== 6-keto-PGF1a ==

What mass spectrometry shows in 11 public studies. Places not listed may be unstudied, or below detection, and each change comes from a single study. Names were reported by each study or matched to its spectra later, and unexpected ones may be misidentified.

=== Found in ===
- blood serum (Mus musculus): 3 studies
- blood plasma (Homo sapiens): 2 studies
- corpus luteum (Bos taurus): 1 study
- umbilical cord blood plasma (Homo sapiens): 1 study
- bronchoalveolar lavage fluid (Macaca mulatta): 1 study
- blood plasma (Macaca mulatta): 1 study
- left lung (Macaca mulatta): 1 study
- right lung (Macaca mulatta): 1 study
- trachea (Macaca mulatta): 1 study
- heart (Mus musculus): 1 study
- adipose tissue (Mus musculus): 1 study
- colon (Mus musculus): 1 study
- adipose tissue (Ovis aries): 1 study
- pulmonary artery (Ovis aries): 1 study
- uterine artery (Ovis aries): 1 study

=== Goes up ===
- high-fat diet vs low-fat diet, in wild type [colon of female Pla2g10+/+ mice]: 2.6× (n=8)